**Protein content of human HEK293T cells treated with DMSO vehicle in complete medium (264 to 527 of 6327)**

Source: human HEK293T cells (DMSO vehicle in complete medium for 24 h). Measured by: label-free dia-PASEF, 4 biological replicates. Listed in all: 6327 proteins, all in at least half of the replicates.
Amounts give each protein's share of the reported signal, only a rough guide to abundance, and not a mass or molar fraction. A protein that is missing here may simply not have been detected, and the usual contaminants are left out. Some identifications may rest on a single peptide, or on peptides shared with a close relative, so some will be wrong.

NHERF1 (Na(+)/H(+) exchange regulatory cofactor NHE-RF1) [O14745] | 0.09%
SNRNP70 (U1 small nuclear ribonucleoprotein 70 kDa) [P08621] | 0.09%
YWHAZ (14-3-3 protein zeta/delta) [P63104] | 0.09%
SF1 (Splicing factor 1) [Q15637] | 0.09%
ZNF428 (Zinc finger protein 428) [Q96B54] | 0.089%
TRIM28 (Transcription intermediary factor 1-beta) [Q13263] | 0.089%
HSPB1 (Heat shock protein beta-1) [P04792] | 0.087%
CDKN2A (Cyclin-dependent kinase inhibitor 2A) [P42771] | 0.086%
HNRNPU (Heterogeneous nuclear ribonucleoprotein U) [Q00839] | 0.085%
MATR3 (Matrin-3) [P43243] | 0.085%
BTF3L4 (Transcription factor BTF3 homolog 4) [Q96K17] | 0.084%
CFDP1 (Craniofacial development protein 1) [Q9UEE9] | 0.084%
HSP90B1 (Endoplasmin) [P14625] | 0.084%
RPS14 (Small ribosomal subunit protein uS11) [P62263] | 0.083%
CD2BP2 (CD2 antigen cytoplasmic tail-binding protein 2) [O95400] | 0.083%
SRSF5 (Serine/arginine-rich splicing factor 5) [Q13243] | 0.082%
LDHB (L-lactate dehydrogenase B chain) [P07195] | 0.081%
ZNF207 (BUB3-interacting and GLEBS motif-containing protein ZNF207) [O43670] | 0.081%
TRAP1 (Heat shock protein 75 kDa, mitochondrial) [Q12931] | 0.081%
FUBP3 (Far upstream element-binding protein 3) [Q96I24] | 0.081%
DBNL (Drebrin-like protein) [Q9UJU6] | 0.08%
PQBP1 (Polyglutamine-binding protein 1) [O60828] | 0.078%
SGTA (Small glutamine-rich tetratricopeptide repeat-containing protein alpha) [O43765] | 0.078%
PHF5A (PHD finger-like domain-containing protein 5A) [Q7RTV0] | 0.077%
CNOT4 (CCR4-NOT transcription complex subunit 4) [O95628] | 0.077%
CAST (Calpastatin) [P20810] | 0.076%
PFDN1 (Prefoldin subunit 1) [O60925] | 0.076%
SRSF11 (Serine/arginine-rich splicing factor 11) [Q05519] | 0.076%
RPL24 (Large ribosomal subunit protein eL24) [P83731] | 0.076%
RPL36 (Large ribosomal subunit protein eL36) [Q9Y3U8] | 0.076%
ATP6V1G1 (V-type proton ATPase subunit G 1) [O75348] | 0.075%
S100A13 (Protein S100-A13) [Q99584] | 0.075%
LAMTOR5 (Ragulator complex protein LAMTOR5) [O43504] | 0.075%
NEFM (Neurofilament medium polypeptide) [P07197] | 0.075%
MASTL (Serine/threonine-protein kinase greatwall) [Q96GX5] | 0.075%
DR1 (Protein Dr1) [Q01658] | 0.075%
SFPQ (Splicing factor, proline- and glutamine-rich) [P23246] | 0.074%
U2AF1 (Splicing factor U2AF 35 kDa subunit) [Q01081] | 0.074%
RPL34 (Large ribosomal subunit protein eL34) [P49207] | 0.073%
PRDX5 (Peroxiredoxin-5, mitochondrial) [P30044] | 0.073%
PIN4 (Peptidyl-prolyl cis-trans isomerase NIMA-interacting 4) [Q9Y237] | 0.073%
SMNDC1 (Survival of motor neuron-related-splicing factor 30) [O75940] | 0.073%
TXN2 (Thioredoxin, mitochondrial) [Q99757] | 0.073%
PABPN1 (Polyadenylate-binding protein 2) [Q86U42] | 0.072%
TTC1 (Tetratricopeptide repeat protein 1) [Q99614] | 0.072%
HSPA9 (Stress-70 protein, mitochondrial) [P38646] | 0.072%
CSTF2 (Cleavage stimulation factor subunit 2) [P33240] | 0.071%
EEF1A1 (Elongation factor 1-alpha 1) [P68104] | 0.071%
RPS10 (Small ribosomal subunit protein eS10) [P46783] | 0.071%
ATP5IF1 (ATPase inhibitor, mitochondrial) [Q9UII2] | 0.071%
NUP62 (Nuclear pore glycoprotein p62) [P37198] | 0.07%
HSPD1 (60 kDa heat shock protein, mitochondrial) [P10809] | 0.07%
ACTB (Actin, cytoplasmic 1) [P60709] | 0.07%
GRPEL1 (GrpE protein homolog 1, mitochondrial) [Q9HAV7] | 0.069%
GMFB (Glia maturation factor beta) [P60983] | 0.069%
ZNRD2 (Protein ZNRD2) [O60232] | 0.069%
RRBP1 (Ribosome-binding protein 1) [Q9P2E9] | 0.069%
HSP90AB4P (Putative heat shock protein HSP 90-beta 4) [Q58FF6] | 0.068%
FAM136A (Protein FAM136A) [Q96C01] | 0.068%
SRSF10 (Serine/arginine-rich splicing factor 10) [O75494] | 0.067%
BCLAF1 (Bcl-2-associated transcription factor 1) [Q9NYF8] | 0.067%
HNRNPH1 (Heterogeneous nuclear ribonucleoprotein H) [P31943] | 0.067%
TUBB4A (Tubulin beta-4A chain) [P04350] | 0.067%
YY1 (Transcriptional repressor protein YY1) [P25490] | 0.067%
CMC1 (COX assembly mitochondrial protein homolog) [Q7Z7K0] | 0.067%
CHCHD10 (Coiled-coil-helix-coiled-coil-helix domain-containing protein 10, mitochondrial) [Q8WYQ3] | 0.067%
TMSB15A/TMSB15B/TMSB15C (Thymosin beta-15A) [P0CG34] | 0.067%
PIN1 (Peptidyl-prolyl cis-trans isomerase NIMA-interacting 1) [Q13526] | 0.066%
MCRIP1 (Mapk-regulated corepressor-interacting protein 1) [C9JLW8] | 0.066%
CDC37 (Hsp90 co-chaperone Cdc37) [Q16543] | 0.066%
UQCRB (Cytochrome b-c1 complex subunit 7) [P14927] | 0.066%
GTF2F1 (General transcription factor IIF subunit 1) [P35269] | 0.065%
NHP2 (H/ACA ribonucleoprotein complex subunit 2) [Q9NX24] | 0.065%
ZYX (Zyxin) [Q15942] | 0.065%
CIAPIN1 (Anamorsin) [Q6FI81] | 0.065%
H2AZ1/H2AZ2 (Histone H2A.Z) [P0C0S5] | 0.065%
RRP15 (RRP15-like protein) [Q9Y3B9] | 0.064%
HEBP2 (Heme-binding protein 2) [Q9Y5Z4] | 0.064%
ACIN1 (Apoptotic chromatin condensation inducer in the nucleus) [Q9UKV3] | 0.064%
MYCBP (c-Myc-binding protein) [Q99417] | 0.064%
PPP1R14B (Protein phosphatase 1 regulatory subunit 14B) [Q96C90] | 0.064%
PPIF (Peptidyl-prolyl cis-trans isomerase F, mitochondrial) [P30405] | 0.064%
CSRP2 (Cysteine and glycine-rich protein 2) [Q16527] | 0.063%
S100A11 (Protein S100-A11) [P31949] | 0.063%
NENF (Neudesin) [Q9UMX5] | 0.063%
EIF4G1 (Eukaryotic translation initiation factor 4 gamma 1) [Q04637] | 0.063%
G3BP1 (Ras GTPase-activating protein-binding protein 1) [Q13283] | 0.063%
LASP1 (LIM and SH3 domain protein 1) [Q14847] | 0.062%
PSMD4 (26S proteasome non-ATPase regulatory subunit 4) [P55036] | 0.062%
RPL23 (Large ribosomal subunit protein uL14) [P62829] | 0.062%
NSMCE2 (E3 SUMO-protein ligase NSE2) [Q96MF7] | 0.062%
ZPR1 (Zinc finger protein ZPR1) [O75312] | 0.062%
PCMT1 (Protein-L-isoaspartate(D-aspartate) O-methyltransferase) [P22061] | 0.062%
ACTA1 (Actin, alpha skeletal muscle) [P68133] | 0.061%
NDUFA8 (NADH dehydrogenase [ubiquinone] 1 alpha subcomplex subunit 8) [P51970] | 0.061%
PKM (Pyruvate kinase PKM) [P14618] | 0.06%
RBM4 (RNA-binding protein 4) [Q9BWF3] | 0.06%
LMNB1 (Lamin-B1) [P20700] | 0.06%
IRS4 (Insulin receptor substrate 4) [O14654] | 0.06%
PABPC1 (Polyadenylate-binding protein 1) [P11940] | 0.06%
MGA (MAX gene-associated protein) [Q8IWI9] | 0.06%
MAZ (Myc-associated zinc finger protein) [P56270] | 0.06%
PEA15 (Astrocytic phosphoprotein PEA-15) [Q15121] | 0.06%
TIMM10 (Mitochondrial import inner membrane translocase subunit Tim10) [P62072] | 0.059%
CHMP5 (Charged multivesicular body protein 5) [Q9NZZ3] | 0.059%
EEF2 (Elongation factor 2) [P13639] | 0.059%
POLR1D (DNA-directed RNA polymerases I and III subunit RPAC2) [P0DPB6] | 0.059%
ZC3H15 (Zinc finger CCCH domain-containing protein 15) [Q8WU90] | 0.059%
SRP14 (Signal recognition particle 14 kDa protein) [P37108] | 0.059%
PHPT1 (14 kDa phosphohistidine phosphatase) [Q9NRX4] | 0.059%
H2BC26 (Histone H2B type 3-B) [Q8N257] | 0.059%
DYNLRB1 (Dynein light chain roadblock-type 1) [Q9NP97] | 0.058%
YWHAB (14-3-3 protein beta/alpha) [P31946] | 0.057%
GLRX5 (Glutaredoxin-related protein 5, mitochondrial) [Q86SX6] | 0.057%
PPA1 (Inorganic pyrophosphatase) [Q15181] | 0.057%
MKI67 (Proliferation marker protein Ki-67) [P46013] | 0.057%
CALD1 (Caldesmon) [Q05682] | 0.057%
VBP1 (Prefoldin subunit 3) [P61758] | 0.056%
SRP9 (Signal recognition particle 9 kDa protein) [P49458] | 0.056%
SCP2 (Sterol carrier protein 2) [P22307] | 0.056%
CCDC43 (Coiled-coil domain-containing protein 43) [Q96MW1] | 0.056%
MAPRE1 (Microtubule-associated protein RP/EB family member 1) [Q15691] | 0.056%
EIF3G (Eukaryotic translation initiation factor 3 subunit G) [O75821] | 0.056%
BLOC1S5 (Biogenesis of lysosome-related organelles complex 1 subunit 5) [Q8TDH9] | 0.055%
POLE3 (DNA polymerase epsilon subunit 3) [Q9NRF9] | 0.055%
PGAM1 (Phosphoglycerate mutase 1) [P18669] | 0.054%
ERP29 (Endoplasmic reticulum resident protein 29) [P30040] | 0.054%
LMNA (Prelamin-A/C) [P02545] | 0.054%
GSPT2 (Eukaryotic peptide chain release factor GTP-binding subunit ERF3B) [Q8IYD1] | 0.054%
ELOB (Elongin-B) [Q15370] | 0.054%
TPD52 (Tumor protein D52) [P55327] | 0.054%
NDUFS6 (NADH dehydrogenase [ubiquinone] iron-sulfur protein 6, mitochondrial) [O75380] | 0.054%
PSIP1 (PC4 and SFRS1-interacting protein) [O75475] | 0.054%
ENAH (Protein enabled homolog) [Q8N8S7] | 0.053%
TUBB4B (Tubulin beta-4B chain) [P68371] | 0.053%
EIF6 (Eukaryotic translation initiation factor 6) [P56537] | 0.052%
UQCRFS1 (Cytochrome b-c1 complex subunit Rieske, mitochondrial) [P47985] | 0.052%
LDHA (L-lactate dehydrogenase A chain) [P00338] | 0.052%
TPR (Nucleoprotein TPR) [P12270] | 0.052%
PAICS (Bifunctional phosphoribosylaminoimidazole carboxylase/phosphoribosylaminoimidazole succinocarboxamide synthetase) [P22234] | 0.052%
HSPA1L (Heat shock 70 kDa protein 1-like) [P34931] | 0.052%
DDT (D-dopachrome decarboxylase) [P30046] | 0.052%
GLO1 (Lactoylglutathione lyase) [Q04760] | 0.052%
GTF2A1 (Transcription initiation factor IIA subunit 1) [P52655] | 0.052%
FHL1 (Four and a half LIM domains protein 1) [Q13642] | 0.051%
SNRPD2 (Small nuclear ribonucleoprotein Sm D2) [P62316] | 0.051%
RPL4 (Large ribosomal subunit protein uL4) [P36578] | 0.051%
SH3BGRL3 (SH3 domain-binding glutamic acid-rich-like protein 3) [Q9H299] | 0.051%
EIF3A (Eukaryotic translation initiation factor 3 subunit A) [Q14152] | 0.051%
TUBA4A (Tubulin alpha-4A chain) [P68366] | 0.05%
PPIE (Peptidyl-prolyl cis-trans isomerase E) [Q9UNP9] | 0.05%
NUCB2 (Nucleobindin-2) [P80303] | 0.05%
PRRC2C (Protein PRRC2C) [Q9Y520] | 0.05%
MRPL50 (Large ribosomal subunit protein mL50) [Q8N5N7] | 0.05%
AMOT (Angiomotin) [Q4VCS5] | 0.05%
MFAP1 (Microfibrillar-associated protein 1) [P55081] | 0.049%
AAMDC (Mth938 domain-containing protein) [Q9H7C9] | 0.049%
TFAM (Transcription factor A, mitochondrial) [Q00059] | 0.049%
MIX23 (Protein MIX23) [Q4VC31] | 0.049%
AKAP12 (A-kinase anchor protein 12) [Q02952] | 0.049%
FIP1L1 (Pre-mRNA 3'-end-processing factor FIP1) [Q6UN15] | 0.049%
CSTF2T (Cleavage stimulation factor subunit 2 tau variant) [Q9H0L4] | 0.049%
TUBB6 (Tubulin beta-6 chain) [Q9BUF5] | 0.048%
MEA1 (Male-enhanced antigen 1) [Q16626] | 0.048%
RBMX (RNA-binding motif protein, X chromosome) [P38159] | 0.048%
POLR2F (DNA-directed RNA polymerases I, II, and III subunit RPABC2) [P61218] | 0.048%
ARPP19 (cAMP-regulated phosphoprotein 19) [P56211] | 0.048%
CETN2 (Centrin-2) [P41208] | 0.047%
FDX1 (Adrenodoxin, mitochondrial) [P10109] | 0.047%
PSMD9 (26S proteasome non-ATPase regulatory subunit 9) [O00233] | 0.047%
PYM1 (Partner of Y14 and mago) [Q9BRP8] | 0.047%
YTHDF2 (YTH domain-containing family protein 2) [Q9Y5A9] | 0.047%
UBQLN1 (Ubiquilin-1) [Q9UMX0] | 0.047%
LRRFIP1 (Leucine-rich repeat flightless-interacting protein 1) [Q32MZ4] | 0.046%
SART1 (U4/U6.U5 tri-snRNP-associated protein 1) [O43290] | 0.046%
UBXN1 (UBX domain-containing protein 1) [Q04323] | 0.046%
BUD13 (BUD13 homolog) [Q9BRD0] | 0.046%
LEMD3 (Inner nuclear membrane protein Man1) [Q9Y2U8] | 0.046%
NONO (Non-POU domain-containing octamer-binding protein) [Q15233] | 0.046%
EIF1B (Eukaryotic translation initiation factor 1b) [O60739] | 0.046%
LZIC (Protein LZIC) [Q8WZA0] | 0.046%
ISY1 (Pre-mRNA-splicing factor ISY1 homolog) [Q9ULR0] | 0.046%
PPP3R1 (Calcineurin subunit B type 1) [P63098] | 0.045%
PFDN5 (Prefoldin subunit 5) [Q99471] | 0.045%
SRRM1 (Serine/arginine repetitive matrix protein 1) [Q8IYB3] | 0.045%
CWC15 (Spliceosome-associated protein CWC15 homolog) [Q9P013] | 0.045%
AKT1S1 (Proline-rich AKT1 substrate 1) [Q96B36] | 0.045%
SDE2 (Splicing regulator SDE2) [Q6IQ49] | 0.045%
PAFAH1B2 (Platelet-activating factor acetylhydrolase IB subunit alpha2) [P68402] | 0.044%
TRA2B (Transformer-2 protein homolog beta) [P62995] | 0.044%
ITGA5 (Integrin alpha-5) [P08648] | 0.044%
PSME3 (Proteasome activator complex subunit 3) [P61289] | 0.044%
MCFD2 (Multiple coagulation factor deficiency protein 2) [Q8NI22] | 0.044%
DEK (Protein DEK) [P35659] | 0.044%
SCOC (Short coiled-coil protein) [Q9UIL1] | 0.044%
SH3GL1 (Endophilin-A2) [Q99961] | 0.043%
MYH9 (Myosin-9) [P35579] | 0.043%
SNW1 (SNW domain-containing protein 1) [Q13573] | 0.043%
RAD51AP1 (RAD51-associated protein 1) [Q96B01] | 0.042%
NME2 (Nucleoside diphosphate kinase B) [P22392] | 0.042%
RAN (GTP-binding nuclear protein Ran) [P62826] | 0.042%
PPP1R2 (Protein phosphatase inhibitor 2) [P41236] | 0.042%
MDC1 (Mediator of DNA damage checkpoint protein 1) [Q14676] | 0.042%
PRRC2A (Protein PRRC2A) [P48634] | 0.041%
DDX17 (Probable ATP-dependent RNA helicase DDX17) [Q92841] | 0.041%
TCEA1 (Transcription elongation factor A protein 1) [P23193] | 0.041%
SNAP29 (Synaptosomal-associated protein 29) [O95721] | 0.041%
SF3B1 (Splicing factor 3B subunit 1) [O75533] | 0.041%
PHGDH (D-3-phosphoglycerate dehydrogenase) [O43175] | 0.041%
DDAH1 (N(G),N(G)-dimethylarginine dimethylaminohydrolase 1) [O94760] | 0.041%
POLR2I (DNA-directed RNA polymerase II subunit RPB9) [P36954] | 0.041%
ATXN2L (Ataxin-2-like protein) [Q8WWM7] | 0.04%
COA7 (Cytochrome c oxidase assembly factor 7) [Q96BR5] | 0.04%
UFM1 (Ubiquitin-fold modifier 1) [P61960] | 0.04%
RWDD1 (RWD domain-containing protein 1) [Q9H446] | 0.04%
TPD52L1 (Tumor protein D53) [Q16890] | 0.039%
COX4I1 (Cytochrome c oxidase subunit 4 isoform 1, mitochondrial) [P13073] | 0.039%
STAM (Signal transducing adapter molecule 1) [Q92783] | 0.039%
ZC4H2 (Zinc finger C4H2 domain-containing protein) [Q9NQZ6] | 0.039%
RNF126 (E3 ubiquitin-protein ligase RNF126) [Q9BV68] | 0.039%
LEO1 (RNA polymerase-associated protein LEO1) [Q8WVC0] | 0.039%
HSBP1 (Heat shock factor-binding protein 1) [O75506] | 0.039%
TSSC4 (U5 small nuclear ribonucleoprotein TSSC4) [Q9Y5U2] | 0.039%
RPL19 (Large ribosomal subunit protein eL19) [P84098] | 0.039%
PPA2 (Inorganic pyrophosphatase 2, mitochondrial) [Q9H2U2] | 0.038%
RPL13 (Large ribosomal subunit protein eL13) [P26373] | 0.038%
RNF2 (E3 ubiquitin-protein ligase RING2) [Q99496] | 0.038%
FLYWCH1 (FLYWCH-type zinc finger-containing protein 1) [Q4VC44] | 0.038%
SNRPGP15/SNRPG (Putative small nuclear ribonucleoprotein G-like protein 15) [A8MWD9] | 0.038%
TERF2IP (Telomeric repeat-binding factor 2-interacting protein 1) [Q9NYB0] | 0.038%
CZIB (CXXC motif containing zinc binding protein) [Q9NWV4] | 0.038%
RPL7A (Large ribosomal subunit protein eL8) [P62424] | 0.038%
PEX19 (Peroxisomal biogenesis factor 19) [P40855] | 0.038%
SYAP1 (Synapse-associated protein 1) [Q96A49] | 0.038%
SAP30BP (SAP30-binding protein) [Q9UHR5] | 0.037%
HSPA4 (Heat shock 70 kDa protein 4) [P34932] | 0.037%
TRA2A (Transformer-2 protein homolog alpha) [Q13595] | 0.037%
PSME3IP1 (PSME3-interacting protein) [Q9GZU8] | 0.037%
DDX21 (Nucleolar RNA helicase 2) [Q9NR30] | 0.037%
SSBP1 (Single-stranded DNA-binding protein, mitochondrial) [Q04837] | 0.037%
C19orf25 (UPF0449 protein C19orf25) [Q9UFG5] | 0.037%
C11orf98 (Uncharacterized protein C11orf98) [E9PRG8] | 0.037%
EIF3J (Eukaryotic translation initiation factor 3 subunit J) [O75822] | 0.037%
CKS1B (Cyclin-dependent kinases regulatory subunit 1) [P61024] | 0.037%
HMGA2 (High mobility group protein HMGI-C) [P52926] | 0.037%
RPA3 (Replication protein A 14 kDa subunit) [P35244] | 0.037%
VEZF1 (Vascular endothelial zinc finger 1) [Q14119] | 0.036%
PGRMC1 (Membrane-associated progesterone receptor component 1) [O00264] | 0.036%
MRPL54 (Large ribosomal subunit protein mL54) [Q6P161] | 0.036%
RPL22 (Large ribosomal subunit protein eL22) [P35268] | 0.036%
CMPK1 (UMP-CMP kinase) [P30085] | 0.036%
MYH10 (Myosin-10) [P35580] | 0.036%
MDH2 (Malate dehydrogenase, mitochondrial) [P40926] | 0.036%
PAWR (PRKC apoptosis WT1 regulator protein) [Q96IZ0] | 0.036%
C1orf122 (Uncharacterized protein C1orf122) [Q6ZSJ8] | 0.036%
CHCHD4 (Mitochondrial intermembrane space import and assembly protein 40) [Q8N4Q1] | 0.036%
TSR2 (Pre-rRNA-processing protein TSR2 homolog) [Q969E8] | 0.035%
SDF2L1 (Stromal cell-derived factor 2-like protein 1) [Q9HCN8] | 0.035%
PARP1 (Poly [ADP-ribose] polymerase 1) [P09874] | 0.035%
BAG3 (BAG family molecular chaperone regulator 3) [O95817] | 0.035%
GMNN (Geminin) [O75496] | 0.035%
LTV1 (Protein LTV1 homolog) [Q96GA3] | 0.035%
NFYB (Nuclear transcription factor Y subunit beta) [P25208] | 0.035%
HSPA6 (Heat shock 70 kDa protein 6) [P17066] | 0.034%